C16orf62 UPF0505 protein C16orf62 in Homo sapiens

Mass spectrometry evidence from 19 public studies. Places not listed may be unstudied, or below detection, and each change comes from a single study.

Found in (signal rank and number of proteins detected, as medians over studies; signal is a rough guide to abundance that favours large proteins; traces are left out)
- iPSC-derived microglia: rank 1200 of 6500 (1 study)
- ARPE-19 cells: rank 1400 of 8300 (1 study)
- kidney tubular epithelial cells: rank 1500 of 9200 (1 study)
- osteoblasts: rank 1400 of 7100 (1 study)
- renal proximal tubular epithelial cells: rank 1900 of 7500 (1 study)
- iPSC-derived astrocytes (Homo sapiens with JC polyomavirus): rank 1900 of 7600 (1 study)
- renal proximal tubular epithelial cells (Homo sapiens with BK polyomavirus): rank 1900 of 7500 (1 study)
- bone marrow mesenchymal stem cells: rank 2200 of 7100 (1 study)
- prefrontal cortex: rank 2600 of 8500 (1 study)
- urothelial cells (Homo sapiens with BK polyomavirus): rank 2400 of 7500 (1 study)
- urothelial cells: rank 2400 of 7500 (1 study)
- breast tumor: rank 2300 of 6700 (1 study)
- LM2 cells: rank 2500 of 7400 (1 study)
- giant cell tumor of bone cells: rank 2700 of 7000 (1 study)
- brain microvascular endothelial cells: rank 2400 of 4900 (1 study)
- iris: rank 1800 of 2800 (1 study)
- SUM159PT cells: rank 3000 of 7200 (1 study)
- osteosarcoma cells: rank 3100 of 7100 (1 study)
- left atrium: rank 3000 of 5300 (1 study)
- left ventricle: rank 3000 of 5000 (1 study)
- Hs 578T cells: rank 3200 of 5800 (1 study)
- right atrium: rank 3200 of 5300 (1 study)
- T2 cells: rank 3100 of 4700 (1 study)
- T-ALL cells: rank 4200 of 7500 (1 study)
- craniopharyngioma: rank 3600 of 5300 (1 study)
- proximal tubular epithelial cells: rank 4100 of 6400 (1 study)
- BT-20 cells: rank 5100 of 8100 (1 study)

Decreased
- human FreeStyle 293-F (HEK293) suspension cells; AAV5 triple transfection (72 h) vs mock transfection: 1.9× (n=3)